**RAC5 – Rac-like GTP-binding protein 5 in Oryza sativa [Q6EP31]**

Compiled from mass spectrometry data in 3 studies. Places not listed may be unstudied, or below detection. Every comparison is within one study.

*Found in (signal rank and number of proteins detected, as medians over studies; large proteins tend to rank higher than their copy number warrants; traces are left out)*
  shoot  no. 2500 of 4300 (1 study)
  shoot (Oryza sativa with Rhizoctonia solani)  no. 2700 of 4300 (1 study)
  leaf  no. 5000 of 7800 (1 study)

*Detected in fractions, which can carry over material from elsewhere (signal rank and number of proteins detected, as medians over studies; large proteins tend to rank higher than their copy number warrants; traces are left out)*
  etiolated seedling, plasma membrane  no. 220 of 1500 (1 study)
  leaf, plasma membrane  no. 400 of 2000 (1 study)